== A0A8D1Y974 (Albumin), Sus scrofa ==

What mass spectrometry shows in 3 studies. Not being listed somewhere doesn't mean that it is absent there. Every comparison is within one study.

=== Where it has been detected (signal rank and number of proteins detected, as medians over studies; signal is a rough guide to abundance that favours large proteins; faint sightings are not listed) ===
* vocal fold [no. 2 of 1600 (1 study)]
* small intestine submucosa [no. 3 of 1300 (1 study)]
* feces (microbial community with Sus scrofa domesticus) [no. 4 of 160 (1 study)]
* heart [no. 31 of 1400 (1 study)]

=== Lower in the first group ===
* decellularized vs native tissue, in decellularized extracellular matrix from pig vocal fold vs native vocal fold tissue of pig: 8x (n=6)